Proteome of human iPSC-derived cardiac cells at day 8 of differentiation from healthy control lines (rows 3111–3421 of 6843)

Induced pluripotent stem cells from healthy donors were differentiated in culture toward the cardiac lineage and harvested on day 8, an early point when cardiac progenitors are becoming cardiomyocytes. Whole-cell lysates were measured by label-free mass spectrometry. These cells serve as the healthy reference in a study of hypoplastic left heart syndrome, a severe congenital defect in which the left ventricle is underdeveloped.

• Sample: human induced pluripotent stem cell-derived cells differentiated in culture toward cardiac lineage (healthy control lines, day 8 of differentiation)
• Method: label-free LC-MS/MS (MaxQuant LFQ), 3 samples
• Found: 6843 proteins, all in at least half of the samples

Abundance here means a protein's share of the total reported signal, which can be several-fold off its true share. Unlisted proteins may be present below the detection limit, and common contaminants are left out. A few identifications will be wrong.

Gene name,Abundance (ppm),Found in
PIK3R4,18,3/3
STK3,18,3/3
LRRFIP1,18,3/3
PEX11B,18,3/3
RAB12,18,3/3
MID1,18,3/3
MSH3,18,3/3
REPS1,18,3/3
CHD8,18,3/3
FUNDC2,18,3/3
CCN2,18,3/3
MRPS11,18,3/3
LAMTOR2,18,3/3
DNA2,18,3/3
OPLAH,18,3/3
SURF6,18,3/3
SPATS2L,18,3/3
RBPMS2,18,3/3
GGCT,18,2/3
THADA,18,3/3
ARID1B,18,3/3
EI24,18,3/3
POMK,18,3/3
P3H2,18,3/3
SFSWAP,18,3/3
NSD2,18,3/3
ARL5B,18,3/3
RAD54L2,18,3/3
NELFE,18,3/3
ARMC9,18,3/3
MAPK1IP1L,18,3/3
AUH,18,3/3
APOO,18,3/3
GSTZ1,18,3/3
ECHDC3,18,3/3
GSTA2/GSTA1/GSTA3,18,2/3
BMPER,18,3/3
TIMM9,18,3/3
SMARCD3,18,3/3
VAMP8,18,3/3
POLR1B,18,3/3
ERGIC3,18,3/3
PIP4K2C,18,3/3
TIMM8B,18,3/3
LIMCH1,18,3/3
HEBP1,18,3/3
TBC1D13,18,3/3
NUBP2,18,3/3
SELENBP1,18,3/3
MT-CO1,18,3/3
MRPL2,18,3/3
NKRF,18,3/3
KIF21A,18,3/3
CP,18,2/3
NAT14,18,3/3
CCDC51,18,3/3
KATNA1,18,3/3
DIDO1,18,3/3
HEXIM1,18,3/3
TTI1,18,3/3
RRAGA/RRAGB,18,3/3
ZNG1A/ZNG1B/ZNG1E/…,18,3/3
HIKESHI,18,3/3
OCRL,18,3/3
M6PR,18,3/3
CIP2A,18,3/3
HSPBP1,18,3/3
NKX2-6,18,3/3
TYMS,18,3/3
ANKLE2,18,3/3
FAM120B,18,3/3
SASS6,18,3/3
LMCD1,18,3/3
GTF2E2,17,3/3
ZHX2,17,3/3
PRUNE1,17,3/3
JPT2,17,3/3
DERA,17,3/3
RAB8B,17,3/3
JAK1,17,3/3
TTC9C,17,3/3
AAK1,17,3/3
AKAP9,17,3/3
GET4,17,3/3
IFI16,17,3/3
RAF1,17,3/3
GADD45GIP1,17,3/3
LRP2,17,3/3
RHOG,17,3/3
B3GAT3,17,3/3
PYM1,17,3/3
ITM2C,17,3/3
CD81,17,3/3
PIGK,17,3/3
MRPL22,17,3/3
NQO1,17,3/3
METTL3,17,3/3
EXOSC1,17,3/3
GNB4,17,3/3
UBE2E2/UBE2E3,17,3/3
PGM5,17,3/3
BCKDK,17,3/3
COMMD9,17,3/3
DIS3L2,17,3/3
ETHE1,17,3/3
TMEM256,17,3/3
CRK,17,3/3
SRP19,17,3/3
PRPS2,17,3/3
ABHD16A,17,3/3
MTFP1,17,3/3
UBE4A,17,3/3
SPAG7,17,3/3
KHDRBS3,17,3/3
BIN1,17,3/3
LYPLAL1,17,3/3
PPP1R2/PPP1R2B,17,3/3
MINPP1,17,3/3
CLPTM1L,17,3/3
CRB2,17,3/3
PLCH1,17,3/3
MRPL42,17,3/3
DPP7,17,3/3
HDDC2,17,3/3
STK39,17,3/3
WDFY1,17,3/3
DDX51,17,3/3
RBBP5,17,3/3
CCS,17,3/3
POU5F1,17,3/3
CDKAL1,17,3/3
BRAT1,17,3/3
BMP1,17,3/3
PNPLA6,17,3/3
PRORP,17,3/3
MYH11,17,3/3
KLC2,17,3/3
EPS15,17,3/3
SDF2L1,17,3/3
ADD2,17,3/3
FASTKD2,17,3/3
C4B/C4A,17,3/3
LPGAT1,17,3/3
WNK1,17,3/3
ORC6,16,3/3
ALKBH5,16,3/3
RDH14,16,3/3
FAR1,16,3/3
POLE,16,3/3
FTL,16,3/3
DBR1,16,3/3
SAP30BP,16,3/3
FAM118B,16,3/3
HECTD1,16,3/3
MRPS17,16,3/3
UNG,16,3/3
GDAP1,16,3/3
IPO8,16,3/3
MLYCD,16,3/3
ZNF687,16,3/3
ALG2,16,3/3
NUDT19,16,3/3
WASL,16,3/3
LDAH,16,3/3
PDE12,16,3/3
ERG28,16,3/3
ANTXR2,16,3/3
GABARAPL2,16,3/3
KIF23,16,3/3
PTRH2,16,3/3
NIBAN2,16,3/3
SCML2,16,3/3
SHPK,16,3/3
FOCAD,16,3/3
ACOX3,16,3/3
YEATS4,16,3/3
MED17,16,3/3
PXK,16,3/3
MICAL1,16,3/3
INTS7,16,3/3
GFM2,16,3/3
UNC13B,16,3/3
AGO2,16,3/3
TYSND1,16,3/3
ATP6V1G1,16,3/3
METRNL,16,3/3
MED23,16,3/3
UPF2,16,3/3
BLM,16,3/3
WDR33,16,3/3
CPSF4,16,3/3
PDGFRB,16,3/3
ANKS1A,16,3/3
ADI1,16,3/3
STIM1,16,3/3
MPG,16,3/3
ROR2,16,3/3
TTC27,16,3/3
IER3IP1,16,3/3
PPIE,16,3/3
PARD3,16,3/3
NSUN5,16,3/3
SLC44A2,16,3/3
RRP15,16,3/3
CHTF18,16,3/3
COL22A1,16,2/3
PFDN4,16,3/3
PML,16,3/3
CCDC93,16,3/3
WAC,16,3/3
NUFIP2,16,3/3
SEC61G,16,3/3
TMEM9,16,3/3
GPR107,16,3/3
MPZL1,16,3/3
EED,16,3/3
SLC4A1AP,16,3/3
GSK3B,16,3/3
VPS33A,16,3/3
LSR,16,3/3
DMAC1,16,3/3
RIC8B,16,3/3
ADPRS,15,3/3
DERL1,15,3/3
FNBP1L,15,3/3
CES1,15,2/3
SIRT1,15,3/3
NVL,15,3/3
PPP4R1,15,3/3
RNASEH2B,15,3/3
GRIPAP1,15,3/3
NDUFB3,15,3/3
MRRF,15,3/3
ABAT,15,3/3
PALS1,15,3/3
ZNF24,15,3/3
ATAD2,15,3/3
VPS50,15,3/3
PPP2R5C,15,3/3
RBM5,15,3/3
B4GALT4,15,3/3
MRI1,15,3/3
ACOX1,15,3/3
MCM3AP,15,3/3
LOXL3,15,2/3
FADD,15,3/3
AFG2A,15,3/3
GPC1,15,3/3
CHMP7,15,3/3
SERPINB1,15,3/3
CFL2,15,3/3
PAXBP1,15,3/3
SLC27A3,15,3/3
TTC19,15,3/3
NIT2,15,3/3
GALC,15,3/3
TAGLN3,15,3/3
RABGGTA,15,3/3
UFD1,15,3/3
GXYLT1,15,3/3
ABCB6,15,3/3
TFB1M,15,3/3
RALB,15,3/3
ARHGEF40,15,3/3
ELMO2,15,3/3
AUP1,15,3/3
STRIP1,15,3/3
BRPF3,15,3/3
GNA11,15,3/3
TSC22D1,15,3/3
CHST14,15,3/3
CHST4/CHST6/CHST5,15,3/3
IRGQ,15,3/3
VPS18,15,3/3
SMNDC1,15,3/3
PIGN,15,3/3
MAPK8,15,3/3
SORBS3,15,3/3
PDCL3,15,3/3
MFN1,15,3/3
COX8A,15,3/3
HSBP1,15,3/3
TOE1,15,3/3
MMGT1,15,3/3
MTIF2,15,3/3
ERAP1,15,3/3
RBM42,15,3/3
TSC2,15,3/3
PPP1R12B,15,3/3
TGOLN2,15,3/3
REEP6,15,3/3
WDR37,15,3/3
CIAO2B,15,3/3
ACSL1,15,3/3
RARS2,15,3/3
CEP76,15,3/3
SNX18,15,3/3
VCPIP1,15,3/3
HSD17B7,15,3/3
LSM1,15,3/3
KIF20B,15,3/3
NIF3L1,15,3/3
PMS1,15,3/3
NEDD4L,15,3/3
ISY1,15,3/3
SAMHD1,15,3/3
WNT11,15,3/3
TRAPPC1,14,3/3
NFU1,14,3/3
NBN,14,3/3
LLGL2,14,3/3